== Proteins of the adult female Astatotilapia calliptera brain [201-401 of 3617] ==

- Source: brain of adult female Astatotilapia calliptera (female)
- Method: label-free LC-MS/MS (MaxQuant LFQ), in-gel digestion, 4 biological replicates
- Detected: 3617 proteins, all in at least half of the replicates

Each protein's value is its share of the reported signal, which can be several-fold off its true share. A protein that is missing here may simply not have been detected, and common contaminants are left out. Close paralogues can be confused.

zgc:114181 (cytosolic non-specific dipe): 0.091%; ENSACLP00000040499.1 (cytochrome c): 0.089%; ENSACLP00000030104.1: 0.089%; CNTN1 (contactin-1a-like): 0.088%; ENSACLP00000034886.1 (elongation factor 2-like): 0.087%; cp (ceruloplasmin-like): 0.086%; syt1a (synaptotagmin 1): 0.085%; pip4k2aa (phosphatidylinositol-5-phosp): 0.085%; dpysl5a (dihydropyrimidinase-related): 0.084%; neflb (neurofilament, light polypepti): 0.084%; mtpn (myotrophin): 0.084%; OGDH (2-oxoglutarate dehydrogenase, m): 0.083%; TPPP (tubulin polymerization promotin): 0.081%; rufy3 (RUN and FYVE domain containin): 0.08%.
aars1 (alanyl-tRNA synthetase 1): 0.079%; ENSACLP00000033255.1 (elongation factor 1-alpha): 0.079%; uqcrc1 (cytochrome b-c1 complex subuni): 0.079%; ahcy (adenosylhomocysteinase): 0.077%; sept6 (septin 6): 0.077%; atp6ap1a (ATPase H+ transporting acces): 0.077%; NDUFS1 (NADH-ubiquinone oxidoreducta): 0.076%; atp6v1d (ATPase H+ transporting V1 su): 0.076%; sod1 (superoxide dismutase 1): 0.076%; napgb (NSF attachment protein gamma): 0.076%; bhmt (betaine--homocysteine S-methyltr): 0.076%; tnr (tenascin R): 0.075%; sncgb (synuclein-like): 0.074%; cx43 (connexin 43): 0.074%.
add2 (beta-adducin-like): 0.073%; ywhag2 (14-3-3 protein gamma-B): 0.073%; ENSACLP00000022965.1 (endophilin-A1-like): 0.073%; ENSACLP00000007338.1 (aldehyde dehydrogenase 2 family member): 0.072%; hspa5 (endoplasmic reticulum chaperon): 0.072%; acat1 (acetyl-CoA acetyltransferase 1): 0.072%; cyfip2 (cytoplasmic FMR1 interacting): 0.071%; map1b (microtubule associated protein): 0.071%; sfxn3 (sideroflexin-1-like): 0.071%; cltca (clathrin, heavy chain a (Hc)): 0.07%; hapln1a (hyaluronan and proteoglycan): 0.07%; gpm6ab (neuronal membrane glycoprotein M): 0.069%; CKB (creatine kinase B): 0.069%; phb (prohibitin): 0.068%.
glud1b (glutamate dehydrogenase, mitoch): 0.068%; ENSACLP00000011926.1 (rho GTPase-activating protein 1-like): 0.067%; anxa13l (annexin A13-like): 0.067%; usp5 (ubiquitin specific peptidase 5): 0.067%; fetub (histidine-rich glycoprotein-lik): 0.066%; ncam1b (neural cell adhesion molecul): 0.066%; marcksl1b (MARCKS-related protein-li): 0.066%; dctn2 (dynactin subunit 2): 0.066%; ywhag1 (14-3-3 protein gamma-1): 0.065%; ENSACLP00000030683.1 (thy-1 membrane glycoprotein-like): 0.065%; anxa1a (annexin A1): 0.065%; hsp90b1 (heat shock protein 90 beta fa): 0.065%; ppp1r7 (protein phosphatase 1 regula): 0.064%; ENSACLP00000008841.1 (glutathione S-transferase 3-like): 0.064%.
mapk3 (mitogen-activated protein kina): 0.064%; cotl1 (coactosin like F-actin binding pr): 0.064%; cyc1 (cytochrome c1, heme protein, mit): 0.064%; uqcrc2b (cytochrome b-c1 complex subu): 0.064%; scrn2 (secernin 2): 0.064%; hsp90ab1 (heat shock protein 90 alph): 0.064%; sucla2 (succinate-CoA ligase ADP-formi): 0.064%; si:ch211-137a8.4: 0.063%; ddt (D-dopachrome decarboxylase-like): 0.063%; aifm1 (apoptosis inducing factor mitoch): 0.063%; ENSACLP00000018766.1 (FK506-binding protein 1-like): 0.063%; nt5dc1 (5-nucleotidase domain contai): 0.063%; psmd2 (proteasome 26S subunit, non-AT): 0.062%; pdcd6ip (programmed cell death 6 inte): 0.061%.
vps35 (VPS35 retromer complex component): 0.061%; ENSACLP00000033058.1: 0.061%; echs1 (enoyl CoA hydratase, short ch): 0.061%; fth1a (ferritin, heavy polypeptide 1a): 0.061%; acsbg1 (acyl-CoA synthetase bubblegum): 0.061%; ENSACLP00000028508.1: 0.061%; cct2 (chaperonin containing TCP1 subu): 0.061%; gstr (glutathione S-transferase A-li): 0.06%; lmnb2 (lamin B2): 0.059%; hspe1 (MOB-like protein phocein): 0.059%; pvalb7 (parvalbumin-7-like): 0.059%; pgd (phosphogluconate dehydrogenase): 0.059%; gmfb (glia maturation factor, beta): 0.059%; ENSACLP00000022787.1 (nucleoside diphosphate kinase B-like): 0.059%.
stmn1a (stathmin-like): 0.059%; ENSACLP00000010159.1 (heterogeneous nuclear ribonucleoprotein A1-like): 0.059%; sod2 (superoxide dismutase 2): 0.058%; FLNB (filamin B): 0.058%; WDR1 (WD repeat domain 1): 0.058%; ran (RAN, member RAS oncogene family): 0.057%; ENSACLP00000036960.1: 0.057%; aldh5a1 (aldehyde dehydrogenase 5 fam): 0.057%; dnajc5ab (DnaJ (Hsp40) homolog, subfamily): 0.057%; cox6b1 (cytochrome c oxidase subunit 6): 0.057%; cct8 (chaperonin containing TCP1 sub): 0.056%; atp1b3b (sodium/potassium-transporting ATPa): 0.056%; cct5 (chaperonin containing TCP1 subu): 0.056%; lypla2 (lysophospholipase 2): 0.056%.
mdh1ab (malate dehydrogenase, cytopl): 0.056%; tcp1 (t-complex 1): 0.055%; eci1 (enoyl-CoA delta isomerase 1,): 0.055%; sept5a (septin 5): 0.055%; slmapb (sarcolemmal membrane-associate): 0.055%; psma1 (proteasome 20S subunit alpha 1): 0.055%; ENSACLP00000014707.1 (alcohol dehydrogenase class-3): 0.055%; ndufv1 (NADH dehydrogenase): 0.054%; ENSACLP00000002089.1 (treacle protein-like): 0.054%; canx (calnexin): 0.054%; cct3 (chaperonin containing TCP1 sub): 0.054%; bcan (brevican): 0.054%; pfn2l (profilin 2): 0.054%; cox6c (cytochrome c oxidase subunit 6C-): 0.053%.
sept15 (septin-7-like): 0.052%; ndufs3 (NADH:ubiquinone oxidoreductase c): 0.052%; slc2a3a (solute carrier family 2, faci): 0.052%; clgn (calnexin-like): 0.052%; TST (3-mercaptopyruvate sulfurtransfe): 0.052%; ENSACLP00000021035.1: 0.052%; dbt (dihydrolipoamide branched chain t): 0.052%; atp5fa1 (ATP synthase F1 subunit alpha): 0.052%; ENSACLP00000019372.1 (leukocyte elastase inhibitor-like): 0.051%; ahsg2 (alpha-2-HS-glycoprotein-like): 0.051%; pvalb6 (parvalbumin-7-like): 0.051%; rack1 (guanine nucleotide-binding pro): 0.051%; acat2 (acetyl-CoA acetyltransferase 2): 0.05%; slc44a2 (solute carrier family 44 member): 0.05%.
gars1 (glycine--tRNA ligase): 0.05%; pin1 (peptidyl-prolyl cis-trans isome): 0.05%; yars1 (tyrosyl-tRNA synthetase 1): 0.049%; sqor (sulfide:quinone oxidoreductase,): 0.049%; mapk1 (mitogen-activated protein kin): 0.049%; hspa4b (heat shock protein 4b): 0.049%; ENSACLP00000002807.1 (neurocan core protein-like): 0.049%; MARCKS (myristoylated alanine rich pr): 0.049%; apoeb (apolipoprotein Eb): 0.049%; rab10 (RAB10, member RAS oncogene fa): 0.049%; zgc:162944: 0.049%; nup205 (nucleoporin 205): 0.049%; akap12b (A kinase (PRKA) anchor prote): 0.048%; zgc:152830 (putative aminopeptidase): 0.048%.
cct4 (chaperonin containing TCP1 subu): 0.048%; ndufs2 (NADH:ubiquinone oxidoreductase c): 0.048%; ctsd (cathepsin D): 0.048%; scinlb (gelsolin-like): 0.048%; zgc:175088 (F-box only protein 2-like): 0.048%; gng7 (guanine nucleotide-binding prot): 0.048%; scamp5a (secretory carrier-associated): 0.047%; hsp90aa1.2 (heat shock protein HSP 90-a): 0.047%; mvp (major vault protein): 0.047%; cox6a1 (cytochrome c oxidase subunit 6A): 0.047%; gpm6aa (glycoprotein M6A): 0.047%; HINT1 (histidine triad nucleotide bi): 0.047%; prdx3 (peroxiredoxin 3): 0.046%; pitpnab (phosphatidylinositol transf): 0.046%.
gad2 (glutamate decarboxylase 2): 0.046%; eprs1 (glutamyl-prolyl-tRNA synthetase): 0.046%; esd (esterase D): 0.046%; gsna (gelsolin): 0.046%; ENSACLP00000039881.1 (cystatin-B-like): 0.046%; park7 (Parkinsonism associated deglyca): 0.046%; zgc:110843: 0.046%; cnrip1a (CB1 cannabinoid receptor-interac): 0.045%; acaa2 (acetyl-CoA acyltransferase 2): 0.045%; stip1 (stress induced phosphoprotein): 0.045%; ENSACLP00000018572.1 (capping actin protein of muscle Z-line subunit al): 0.045%; hprt1 (hypoxanthine phosphoribosyltran): 0.045%; paics (uncharacterized LOC113015949): 0.045%; cplx2 (complexin 1): 0.045%.
pafah1b2 (platelet-activating factor): 0.045%; txndc17 (thioredoxin domain containi): 0.044%; rab2a (RAB2A, member RAS oncogene fa): 0.044%; ENSACLP00000037532.1: 0.044%; ppib (peptidylprolyl isomerase B): 0.044%; ganab (glucosidase II alpha subunit): 0.044%; rbp1.1 (retinol-binding protein 1-li): 0.043%; etfa (electron transfer flavoprotein): 0.043%; clta (clathrin light chain A): 0.043%; lancl1 (LanC like 1): 0.043%; kcnj11l (CD59 glycoprotein-like): 0.043%; cttn (cortactin): 0.043%; psmd1 (proteasome 26S subunit, non-A): 0.043%; ENSACLP00000036531.1 (cell division control protein 42 homolog): 0.042%.
zgc:158423 (solute carrier family 3 me): 0.042%; l1cama (L1 cell adhesion molecule, pa): 0.042%; pcmt (protein-L-isoaspartate (D-aspa): 0.042%; nipsnap2 (nipsnap homolog 2): 0.042%; wdr11 (WD repeat domain 11): 0.042%; ATP1B2 (sodium/potassium-transporti): 0.042%; cirbpb (cold inducible RNA binding p): 0.041%; huwe1 (HECT, UBA and WWE domain conta): 0.041%; cand1 (cullin associated and neddylat): 0.041%; flot1a (flotillin-1): 0.041%; bsnb (protein bassoon-like): 0.041%; ppt1 (palmitoyl-protein thioesterase 1): 0.04%; ENSACLP00000036176.1: 0.04%; uqcrc2a (ubiquinol-cytochrome c reduc): 0.04%.
cct7 (chaperonin containing TCP1, sub): 0.04%; usp7 (ubiquitin specific peptidase 7): 0.04%; mpi (mannose phosphate isomerase): 0.04%; ENSACLP00000015649.1: 0.04%; pccb (propionyl-CoA carboxylase subu): 0.04%.